**albA – Antilisterial bacteriocin subtilosin biosynthesis protein AlbA, Bacillus subtilis [P71011]**

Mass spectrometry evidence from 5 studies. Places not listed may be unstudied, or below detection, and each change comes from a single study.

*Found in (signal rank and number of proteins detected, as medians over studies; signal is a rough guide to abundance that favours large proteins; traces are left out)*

- pellicle biofilm  no. 560 of 2500 (1 study)
- cultured cells  no. 710 of 1300 (2 studies, 410 to 1000)

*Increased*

- Bacillus subtilis PY79 cells with stop codons in rsbRA and rsbS and deletion of other stressosome components; 3% ethanol (60 min) vs untreated, in rsbRA/rsbS stop-codon strain: 2.1-fold (n=3)
- Bacillus subtilis 168 cells grown in LB; transition phase vs late exponential phase, wild type: quantified only in WT transition (n=4)
- pellicle biofilm of Bacillus subtilis NCIB 3610; 32 h vs 8 h of biofilm growth: 4.3-fold (n=3)

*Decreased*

- Bacillus subtilis PY79 wild-type cells; 3% ethanol (60 min) vs untreated: quantified only in WT untreated (n=3)